# ier3ip1 – Immediate early response 3-interacting protein 1 in Danio rerio

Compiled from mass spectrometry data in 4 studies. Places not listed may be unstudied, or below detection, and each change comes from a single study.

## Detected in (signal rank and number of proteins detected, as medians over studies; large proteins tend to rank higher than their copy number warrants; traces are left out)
PAC2 cells: rank 1400 of 6400 (1 study)
liver: rank 1700 of 5200 (1 study)
larval trunk: rank 2500 of 5700 (1 study)
larva: rank 2800 of 6000 (1 study)

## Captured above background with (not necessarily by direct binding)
AHA-labeled (4 mM, 48 h) vs unlabeled control [BONCAT (DBCO-agarose click) pull-downs from whole zebrafish larvae]: 3.3× (n=3)